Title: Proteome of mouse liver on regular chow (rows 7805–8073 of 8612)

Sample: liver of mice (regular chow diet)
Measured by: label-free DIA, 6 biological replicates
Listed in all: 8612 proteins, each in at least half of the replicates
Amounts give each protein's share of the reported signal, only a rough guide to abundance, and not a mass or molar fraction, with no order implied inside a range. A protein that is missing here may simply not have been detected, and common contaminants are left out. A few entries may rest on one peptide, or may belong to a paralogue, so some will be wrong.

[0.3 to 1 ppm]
gene	accession	protein
2700097O09Rik	Q6PGK3	RIKEN cDNA 2700097O09 gene
Abcc4	E9Q236	ATP-binding cassette sub-family C member 4
Abcg3	Q99P81	ATP-binding cassette sub-family G member 3
Abl2	Q4JIM5	Tyrosine-protein kinase ABL2
Ace2	Q8R0I0	Angiotensin-converting enzyme 2
Aggf1	Q7TN31	Angiogenic factor with G patch and FHA domains 1
Alox5	P48999	Polyunsaturated fatty acid 5-lipoxygenase
Alyref2	Q9JJW6	Aly/REF export factor 2
Amn1	B8JKV0	Protein AMN1 homolog
Anapc16	Q9CPV2	Anaphase-promoting complex subunit 16
Apobec1	P51908	C->U-editing enzyme APOBEC-1
Aptx	Q7TQC5	Aprataxin
Aqp4	P55088	Aquaporin-4
Arhgap27	A2AB59	Rho GTPase-activating protein 27
Arhgap9	Q1HDU4	ArhGAP9
Arhgef17	Q80U35	Rho guanine nucleotide exchange factor 17
Atat1	Q8K341	Alpha-tubulin N-acetyltransferase 1
Atf2	P16951	Cyclic AMP-dependent transcription factor ATF-2
Atg10	Q8R1P4	Ubiquitin-like-conjugating enzyme ATG10
Banp	Q8VBU8	Protein BANP
Bbc3	Q99ML1	Bcl-2-binding component 3
Bcdin3d	Q91YP1	RNA 5'-monophosphate methyltransferase
Bcl6	P41183	B-cell lymphoma 6 protein homolog
Bicral	Q8CHH5	BRD4-interacting chromatin-remodeling complex-associated protein-like
Bmi1	P25916	Polycomb complex protein BMI-1
Brpf1	B2RRD7	Peregrin
Ccdc125	Q5U465	Coiled-coil domain-containing protein 125
Ccdc85c	E9Q6B2	Coiled-coil domain-containing protein 85C
Ccnc	Q62447	Cyclin-C
Ccnd3	P30282	G1/S-specific cyclin-D3
Ccndbp1	Q3TVC7	Cyclin-D1-binding protein 1
Cd300a	Q6SJQ0	CMRF35-like molecule 8
Cdk5rap1	Q8BTW8	Mitochondrial tRNA methylthiotransferase CDK5RAP1
Cdkn2aipnl	Q9D211	CDKN2AIP N-terminal-like protein
Cep44	Q5HZK1	Centrosomal protein of 44 kDa
Chd9	Q8BYH8	Chromodomain-helicase-DNA-binding protein 9
Clec1a	Q8BWY2	C-type lectin domain family 1 member A
Crocc	Q8CJ40	Rootletin
Crtap	Q9CYD3	Cartilage-associated protein
Cry1	P97784	Cryptochrome-1
Csgalnact2	Q8C1F4	Chondroitin sulfate N-acetylgalactosaminyltransferase 2
Cuedc2	Q9CXX9	CUE domain-containing protein 2
Cxcl12	P40224	Stromal cell-derived factor 1
Cyp2r1	Q6VVW9	Vitamin D 25-hydroxylase
Cyp2s1	Q9DBX6	Cytochrome P450 2S1
Cyp3a59	D3Z2W7	Cytochrome P450 3A
Dbndd2	Q9CRD4	Dysbindin domain-containing protein 2
Dbp	Q60925	D site-binding protein
Def8	Q99J78	Differentially expressed in FDCP 8
Dennd2a	Q8C4S8	DENN domain-containing protein 2A
Dennd4b	Q3U1Y4	DENN domain-containing protein 4B
Dip2a	Q8BWT5	Disco-interacting protein 2 homolog A
Dnase2b	Q9QY48	Deoxyribonuclease-2-beta
Dtwd1	Q9D8U7	tRNA-uridine aminocarboxypropyltransferase 1
Eapp	Q5BU09	E2F-associated phosphoprotein
Eif1b	Q9CXU9	Eukaryotic translation initiation factor 1b
Elf2	Q9JHC9	ETS-related transcription factor Elf-2
Ell2	Q3UKU1	RNA polymerase II elongation factor ELL2
Epc1	Q8C9X6	Enhancer of polycomb homolog 1
Ercc1	P07903	DNA excision repair protein ERCC-1
Etv3	Q8R4Z4	ETS translocation variant 3
Fam104a	A2A6P4	Family with sequence similarity 104, member A
Fam124a	D3Z5V4	Family with sequence similarity 124, member A
Fam171a1	A2ATK9	Family with sequence similarity 171, member A1
Fastkd3	Q8BSN9	FAST kinase domain-containing protein 3, mitochondrial
Fblim1	Q71FD7	Filamin-binding LIM protein 1
Fes	P16879	Tyrosine-protein kinase Fes/Fps
Fgfr3	Q61851	Fibroblast growth factor receptor 3
Fhip1a	Q505K2	FHF complex subunit HOOK-interacting protein 1A
Fhl2	O70433	Four and a half LIM domains protein 2
Foxa2	P35583	Hepatocyte nuclear factor 3-beta
Foxp1	P58462	Forkhead box protein P1
Foxp4	Q9DBY0	Forkhead box protein P4
Fut8	Q9WTS2	Alpha-(1,6)-fucosyltransferase
Gabpb1	Q00420	GA-binding protein subunit beta-1
Gabpb2	P81069	GA-binding protein subunit beta-2
Gas7	Q60780	Growth arrest-specific protein 7
Gemin8	Q8BHE1	Gem-associated protein 8
Gfod1	Q3UHD2	Glucose-fructose oxidoreductase domain-containing protein 1
Gimap5	Q8BWF2	GTPase IMAP family member 5
Gmcl1	Q920G9	Germ cell-less protein-like 1
Gon4l	Q9DB00	GON-4-like protein
Gramd4	Q8CB44	GRAM domain-containing protein 4
Gzf1	Q4VBD9	GDNF-inducible zinc finger protein 1
Gzma	P11032	Granzyme A
H1f10	Q80ZM5	H1 histone family, member X
Hace1	Q3U0D9	E3 ubiquitin-protein ligase HACE1
Harbi1	Q8BR93	Putative nuclease HARBI1
Haus4	Q8BFT2	HAUS augmin-like complex subunit 4
Haus5	Q9D786	HAUS augmin-like complex subunit 5
Hbp1	Q8R316	HMG box-containing protein 1
Hdac7	Q8C2B3	Histone deacetylase 7
Heph	Q9Z0Z4	Hephaestin
Hmces	Q8R1M0	Abasic site processing protein HMCES
Hmga2	P52927	High mobility group protein HMGI-C
Ifi203	O35368	Interferon-activable protein 203
Ighv2-5	A0A075B5Q3	Immunoglobulin heavy variable 2-5
Igkv4-63	A0A075B5M1	Immunoglobulin kappa variable 4-63
Ing1	Q9QXV3	Inhibitor of growth protein 1
Irf7	P70434	Interferon regulatory factor 7
Kansl1	Q80TG1	KAT8 regulatory NSL complex subunit 1
Kansl2	Q8BQR4	KAT8 regulatory NSL complex subunit 2
Kat6a	Q8BZ21	Histone acetyltransferase KAT6A
Katnip	Q8C753	Katanin-interacting protein
Kcnj8	P97794	ATP-sensitive inward rectifier potassium channel 8
Kel	Q9EQF2	Kell blood group glycoprotein homolog
Klf12	O35738	Krueppel-like factor 12
Klhl7	Q8BUL5	Kelch-like protein 7
Kmt2d	Q6PDK2	Histone-lysine N-methyltransferase 2D
Lama1	P19137	Laminin subunit alpha-1
Lig1	P37913	DNA ligase 1
Lin9	Q8C735	Protein lin-9 homolog
Lrch4	Q921G6	Leucine-rich repeat and calponin homology domain-containing protein 4
Lrp5	Q91VN0	Low-density lipoprotein receptor-related protein 5
Lrrk1	Q3UHC2	Leucine-rich repeat serine/threonine-protein kinase 1
Lysmd3	Q99LE3	LysM and putative peptidoglycan-binding domain-containing protein 3
Maf1	Q9D0U6	Repressor of RNA polymerase III transcription MAF1 homolog
Mafb	P54841	Transcription factor MafB
Maged2	Q9ER67	MAGE family member D2
Marchf8	Q9DBD2	E3 ubiquitin-protein ligase MARCHF8
Mcpt4	P21812	Mast cell protease 4
Mcrs1	Q99L90	Microspherule protein 1
Med29	Q9DB91	Mediator of RNA polymerase II transcription subunit 29
Mettl25	Q6NXH8	Probable methyltransferase-like protein 25
Mfsd9	Q8C0T7	Major facilitator superfamily domain-containing protein 9
Mgp	P19788	Matrix Gla protein
Micu3	Q9CTY5	Calcium uptake protein 3, mitochondrial
Mmachc	Q9CZD0	Cyanocobalamin reductase / alkylcobalamin dealkylase
Mpc1	P63030	Mitochondrial pyruvate carrier 1
Mpv17l2	Q8VIK2	Mpv17-like protein 2
Mrtfa	Q8K4J6	Myocardin-related transcription factor A
Msl3	Q9WVG9	MSL complex subunit 3
Mterf1b/Mterf1a	B9EJ57	Transcription termination factor 1b, mitochondrial
Mtf1	Q07243	Metal regulatory transcription factor 1
Mtg2	A2AFK4	Mitochondrial ribosome associated GTPase 2
Mtmr4	Q91XS1	Phosphatidylinositol-3,5-bisphosphate 3-phosphatase MTMR4
Myzap	Q3UIJ9	Myocardial zonula adherens protein
Nacc2	Q9DCM7	Nucleus accumbens-associated protein 2
Natd1	Q9DBW3	Protein NATD1
Ncam1	P13595	Neural cell adhesion molecule 1
Nexn	Q7TPW1	Nexilin
Nfat5	Q9WV30	Nuclear factor of activated T-cells 5
Nfatc3	P97305	Nuclear factor of activated T-cells, cytoplasmic 3
Nkapd1	E9PUQ3	NKAP domain containing 1
Nkiras1	Q8CEC5	NF-kappa-B inhibitor-interacting Ras-like protein 1
Nol12	Q8BG17	Nucleolar protein 12
Nol3	Q9D1X0	Nucleolar protein 3
Nr2c1	Q505F1	Nuclear receptor subfamily 2 group C member 1
Nrp2	O35375	Neuropilin-2
Nsmf	Q99NF2	NMDA receptor synaptonuclear signaling and neuronal migration factor
Ntm	Q99PJ0	Neurotrimin
Osgin1	Q8VC10	Oxidative stress-induced growth inhibitor 1
Osmr	O70458	Oncostatin-M-specific receptor subunit beta
Otud3	B1AZ99	OTU domain-containing protein 3
P2ry1	P49650	P2Y purinoceptor 1
Pcnx3	Q8VI59	Pecanex-like protein 3
Pdcd7	Q9WTY1	Programmed cell death protein 7
Pde5a	Q8CG03	cGMP-specific 3',5'-cyclic phosphodiesterase
Phlpp1	Q8CHE4	PH domain leucine-rich repeat-containing protein phosphatase 1
Phrf1	A6H619	PHD and RING finger domain-containing protein 1
Pick1	Q62083	PRKCA-binding protein
Pigq	Q9QYT7	Phosphatidylinositol N-acetylglucosaminyltransferase subunit Q
Plekhg1	A0A5F8MPP0	Pleckstrin homology domain containing, family G (with RhoGef domain) member 1
Plekhg5	Q66T02	Pleckstrin homology domain-containing family G member 5
Plekho1	Q9JIY0	Pleckstrin homology domain-containing family O member 1
Pomgnt2	Q8BW41	Protein O-linked-mannose beta-1,4-N-acetylglucosaminyltransferase 2
Ppp1r12b	Q8BG95	Protein phosphatase 1 regulatory subunit 12B
Ppp1r14b	Q62084	Protein phosphatase 1 regulatory subunit 14B
Ppp1r9a	Q7TN74	Neurabin I
Pradc1	Q9D9N8	Protease-associated domain-containing protein 1
Prap1	Q80XD8	Proline-rich acidic protein 1
Prdm2	A2A7B5	PR domain containing 2, with ZNF domain
Prg3	Q9JL95	Proteoglycan 3
Prkcq	Q02111	Protein kinase C theta type
Prnp	P04925	Major prion protein
Prpf40b	Q80W14	Pre-mRNA-processing factor 40 homolog B
Pycard	Q9EPB4	Apoptosis-associated speck-like protein containing a CARD
Pygo2	Q80V76	Pygopus 2
Q8R092	Q8R092	Protein C1orf43 homolog
Q8R3Y5	Q8R3Y5	Uncharacterized protein C19orf47 homolog
Rab38	Q8QZZ8	Ras-related protein Rab-38
Rad1	Q9QWZ1	Cell cycle checkpoint protein RAD1
Rad9a	Q9Z0F6	Cell cycle checkpoint control protein RAD9A
Ralgapa1	Q6GYP7	Ral GTPase-activating protein subunit alpha-1
Rbm45	Q8BHN5	RNA-binding protein 45
Rell1	Q8K2J7	RELT-like protein 1
Retn	Q99P87	Resistin
Rfxap	Q8VCG9	Regulatory factor X-associated protein
Rhbdf2	Q80WQ6	Inactive rhomboid protein 2
Rlim	Q9WTV7	E3 ubiquitin-protein ligase RLIM
Rnasel	Q05921	2-5A-dependent ribonuclease
Rnf125	Q9D9R0	E3 ubiquitin-protein ligase RNF125
Rnf26	Q8BUH7	E3 ubiquitin-protein ligase RNF26
Rnpepl1	G5E872	Aminopeptidase RNPEPL1
Rragd	Q7TT45	Ras-related GTP-binding protein D
Rsbn1	Q80T69	Lysine-specific demethylase 9
Rwdd3	Q8VIL2	RWD domain-containing protein 3
Saysd1	Q8K190	SAYSvFN domain-containing protein 1
Scai	Q8C8N2	Protein SCAI
Scnm1	Q8K136	Sodium channel modifier 1
Serpina7	P61939	Thyroxine-binding globulin
Setd1b	Q8CFT2	Histone-lysine N-methyltransferase SETD1B
Sgsm3	Q8VCZ6	Small G protein signaling modulator 3
Shf	Q8CG80	SH2 domain-containing adapter protein F
Siah2	Q06986	E3 ubiquitin-protein ligase SIAH2
Slc25a29	Q8BL03	Mitochondrial basic amino acids transporter
Slc25a39	Q9D8K8	Mitochondrial glutathione transporter SLC25A39
Slc26a2	Q62273	Sulfate transporter
Slc26a6	Q8CIW6	Solute carrier family 26 member 6
Slc28a2	O88627	Sodium/nucleoside cotransporter 2
Slc38a2	Q8CFE6	Sodium-coupled neutral amino acid symporter 2
Slc41a3	Q921R8	Solute carrier family 41 member 3
Slc7a8	Q9QXW9	Large neutral amino acids transporter small subunit 2
Smad3	Q8BUN5	Mothers against decapentaplegic homolog 3
Smad9	Q9JIW5	Mothers against decapentaplegic homolog 9
Smyd3	Q9CWR2	Histone-lysine N-methyltransferase SMYD3
Snrnp35	Q9D384	U11/U12 small nuclear ribonucleoprotein 35 kDa protein
Sparcl1	P70663	SPARC-like protein 1
Spata2l	Q8BNN1	Spermatogenesis-associated protein 2-like protein
Specc1	Q5SXY1	Cytospin-B
Tada1	Q99LM9	Transcriptional adapter 1
Taf3	Q5HZG4	Transcription initiation factor TFIID subunit 3
Taf7	Q9R1C0	Transcription initiation factor TFIID subunit 7
Taf8	Q9EQH4	Transcription initiation factor TFIID subunit 8
Tasor2	Q5DTT3	Protein TASOR 2
Tbc1d32	Q3URV1	Protein broad-minded
Tbpl1	P62340	TATA box-binding protein-like 1
Tepsin	Q3U3N6	AP-4 complex accessory subunit Tepsin
Them7	Q9DCP4	Novel Thioesterase superfamily domain and Saposin A-type domain containing protein (0610012H03Rik)
Tmc6	Q7TN60	Transmembrane channel-like protein 6
Tmem115	Q9WUH1	Transmembrane protein 115
Tmem134	Q8R0J4	Transmembrane protein 134
Tnfrsf1b	P25119	Tumor necrosis factor receptor superfamily member 1B
Tnip2	Q99JG7	TNFAIP3-interacting protein 2
Togaram1	Q6A070	TOG array regulator of axonemal microtubules protein 1
Tpbgl	Q8C013	Trophoblast glycoprotein-like
Traf3	Q60803	TNF receptor-associated factor 3
Trim30d	E9PWL0	Tripartite motif-containing 30D
Tstd2	Q3U269	Thiosulfate sulfurtransferase/rhodanese-like domain-containing protein 2
Ttc14	Q9CSP9	Tetratricopeptide repeat protein 14
Txndc9	Q9CQ79	Thioredoxin domain-containing protein 9
Tyw3	Q8BSA9	tRNA wybutosine-synthesizing protein 3 homolog
Ube2q2	Q8K2Z8	Ubiquitin-conjugating enzyme E2 Q2
Ulk2	Q9QY01	Serine/threonine-protein kinase ULK2
Unc119	Q9Z2R6	Protein unc-119 homolog A
Unc13b	Q9Z1N9	Protein unc-13 homolog B
Usp12	Q9D9M2	Ubiquitin carboxyl-terminal hydrolase 12
Usp20	Q8C6M1	Ubiquitin carboxyl-terminal hydrolase 20
Utp23	Q9CX11	rRNA-processing protein UTP23 homolog
Vipr1	P97751	Vasoactive intestinal polypeptide receptor 1
Wrn	O09053	Bifunctional 3'-5' exonuclease/ATP-dependent helicase WRN
Xk	Q9QXY7	Endoplasmic reticulum membrane adapter protein XK
Yeats2	Q3TUF7	YEATS domain-containing protein 2
Yipf1	Q91VU1	Protein YIPF1
Yju2b	Q9D516	Probable splicing factor YJU2B
Zbtb1	Q91VL9	Zinc finger and BTB domain-containing protein 1
Zbtb16	Q3UQ17	Zinc finger and BTB domain containing 16
Zbtb2	Q3V3W4	Zinc finger and BTB domain containing 2
Zbtb21	E9Q3R9	Zinc finger and BTB domain containing 21
Zdhhc7	Q91WU6	Palmitoyltransferase ZDHHC7
Zfand5	O88878	AN1-type zinc finger protein 5
Zfp36l2	P23949	mRNA decay activator protein ZFP36L2
Zfp809	G3X9G7	Zinc finger protein 809
Znf106	O88466	Zinc finger protein 106
Znf143	O70230	Zinc finger protein 143
Znf428	Q8C1M2	Zinc finger protein 428
Znf511	Q6P0X2	Zinc finger protein 511
Znf629	Q6A085	Zinc finger protein 629
Znf768	Q8R0T2	Zinc finger protein 768